# G6pdx (Glucose-6-phosphate 1-dehydrogenase), Rattus norvegicus

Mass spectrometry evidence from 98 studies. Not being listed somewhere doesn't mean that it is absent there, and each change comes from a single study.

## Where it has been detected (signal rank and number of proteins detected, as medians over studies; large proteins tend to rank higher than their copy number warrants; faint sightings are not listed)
- NR8383 macrophages; no. 27 of 1300 (1 study)
- NR8383 cells; no. 51 of 3700 (2 studies, 30 to 72)
- RCS cells; no. 190 of 3400 (1 study)
- cardiac fibroblasts; no. 180 of 2800 (1 study)
- C6 cells; no. 150 of 1100 (2 studies, 110 to 190)
- visual cortex; no. 220 of 1900 (1 study)
- cardiomyocyte-neuron co-culture; no. 260 of 2500 (1 study)
- ovary; no. 270 of 2400 (1 study)
- PC12 cells; no. 370 of 3600 (3 studies, 170 to 400)
- bone marrow mesenchymal stromal cells; no. 630 of 7300 (1 study)
- cardiomyocytes; no. 440 of 3000 (3 studies, 350 to 640)
- trigeminal ganglion; no. 570 of 4800 (1 study)
- thymus; no. 510 of 3800 (1 study)
- neurointermediate lobe of pituitary; no. 710 of 7400 (2 studies, 540 to 870)
- medial prefrontal cortex; no. 570 of 4500 (1 study)
- cerebellar white matter; no. 600 of 4900 (1 study)
- frontal cortex; no. 670 of 5800 (2 studies, 510 to 830)
- skin; no. 250 of 780 (1 study)
- cerebrospinal fluid; no. 280 of 990 (1 study)
- astrocytes; no. 430 of 2200 (2 studies, 320 to 540)
- spinal cord; no. 790 of 5500 (4 studies, 530 to 1400)
- hippocampus; no. 720 of 4600 (8 studies, middle half 630 to 1100)
- cultured neuronal cells; no. 920 of 6300 (1 study)
- spleen; no. 610 of 2600 (1 study)
- lung; no. 850 of 5100 (3 studies, 810 to 980)
- colon; no. 510 of 1800 (1 study)
- oligodendrocyte precursor cells; no. 710 of 3400 (1 study)
- cerebellum molecular layer; no. 880 of 5100 (1 study)
- INS-1 832/13 cells; no. 700 of 3200 (1 study)
- Sertoli cells; no. 840 of 4400 (1 study)
- bronchoalveolar lavage fluid; no. 290 of 470 (1 study)
- INS-1E cells; no. 1100 of 6300 (2 studies, 870 to 1300)
- brain; no. 790 of 3200 (9 studies, middle half 650 to 1100)
- cortical neurons; no. 820 of 3300 (2 studies, 580 to 1100)
- biotube graft; no. 580 of 1600 (1 study)
- cochlea; no. 650 of 2000 (1 study)
- neocortex; no. 900 of 3300 (1 study)
- heart primordium; no. 1300 of 7200 (1 study)
- lateral septum; no. 980 of 3800 (1 study)
- INS-1 cells; no. 1100 of 5000 (1 study)
- blood; no. 630 of 1400 (1 study)
- liver; no. 1000 of 3300 (12 studies, middle half 800 to 1200)
- primitive heart tube; no. 1500 of 7100 (1 study)
- medial amygdala; no. 1200 of 4500 (1 study)
- nucleus accumbens; no. 1400 of 5900 (2 studies, 480 to 2400)
- primary hepatocytes; no. 870 of 2200 (1 study)
- kidney; no. 1400 of 5100 (5 studies, 1100 to 1600)
- prostate; no. 1200 of 3900 (1 study)
- spinal dorsal horn; no. 830 of 1700 (1 study)
- atrial cardiomyocytes; no. 1400 of 4400 (1 study)
- heart ventricle; no. 980 of 2100 (1 study)
- cerebral cortex; no. 1400 of 3900 (1 study)
- submandibular gland; no. 1600 of 4700 (1 study)
- testis; no. 1400 of 3000 (4 studies, 1100 to 2200)
- glomerulus; no. 2100 of 6200 (1 study)
- kidney tubules; no. 2100 of 5900 (1 study)
- skeletal muscle; no. 1800 of 3400 (1 study)
- heart; no. 2700 of 4500 (6 studies, 1300 to 3200)
- heart left ventricle; no. 2300 of 3400 (3 studies, 1900 to 2700)
- spermatocytes; no. 2700 of 4300 (1 study)
- spermatids; no. 2900 of 4200 (1 study)

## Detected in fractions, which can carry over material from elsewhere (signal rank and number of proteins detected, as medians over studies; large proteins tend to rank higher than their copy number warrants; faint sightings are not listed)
- NR8383 macrophages, culture medium; no. 99 of 540 (1 study)
- NR8383 cells, culture medium; no. 98 of 450 (1 study)
- prefrontal cortex, cytosol; no. 200 of 1200 (2 studies)
- PC12 cells, culture medium; no. 280 of 1900 (1 study)
- cultured neurons, membranes; no. 400 of 2300 (1 study)
- INS-1E cells, cytoplasm; no. 760 of 6800 (1 study)
- frontal cortex, synaptosomes; no. 880 of 6700 (1 study)
- hippocampus, synaptoneurosomes; no. 680 of 3800 (1 study)
- cultured neuronal cells, culture medium; no. 770 of 2900 (1 study)
- L6 myoblasts, membranes; no. 1300 of 6200 (1 study)

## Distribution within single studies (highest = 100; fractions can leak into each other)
- spleen 100, lung 69, brain 62, kidney 31, down to heart 15
- lung 100, kidney 68, skeletal muscle 31, testis 29
- fractions of INS-1E cells: cytoplasm 100, whole 40, membranes 4, nucleus 2

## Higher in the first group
- 4 h after 13.5 min ischemia-reperfusion vs early time point, without preconditioning, in left ventricular myocardium of adult male Sprague-Dawley rats: 1.7-fold (n=8)
- ZSF1 obese HFpEF vs WKY control, in liver of rats: 2.2-fold (n=5)
- 3 h after oleic acid vs before treatment, in lung tissue of rats: 1.7-fold (n=3)
- ATG5 knockout vs wild type, in rat PC12 cells (total cell lysate): 2.1-fold (n=3)

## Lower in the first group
- 7-day myotubes vs undifferentiated myoblasts, in membrane-enriched fraction of rat L6 myoblast cell line differentiated into myotubes: 1.5-fold (n=3)

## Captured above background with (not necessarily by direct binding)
- AKAP2 immunoprecipitation vs control IgG, in anti-AKAP2 immunoprecipitations from primary rat cardiac fibroblasts: quantified only in AKAP2 IP (n=3)

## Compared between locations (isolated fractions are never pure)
- C6 glioma cells vs astrocytes, in Rattus norvegicus: 1.7-fold higher (n=11)
- cardiac fibroblasts vs cardiomyocytes, in Rattus norvegicus: 1.7-fold higher (n=3)
- defect callus with scaffold vs contralateral bone, diabetic rats, 21 days, in femoral bone tissue of rats: 1.4-fold lower (n=4)
- cytoplasm vs total lysate, in Rattus norvegicus INS-1E cells: 1.9-fold higher (n=3)
- membrane fraction vs total lysate, in Rattus norvegicus INS-1E cells: 13-fold lower (n=3)
- nucleus vs total lysate, in Rattus norvegicus INS-1E cells: 20-fold lower (n=3)
- liver vs brain, in Rattus norvegicus: 3.7-fold lower (n=8, technical repeats)
- leg muscle vs kidney, in Rattus norvegicus: 1.9-fold lower (n=4)
- testis vs liver, both fresh frozen, in Rattus norvegicus: 2.8-fold lower (n=4)
- testis vs kidney, in Rattus norvegicus: 2.3-fold lower (n=4)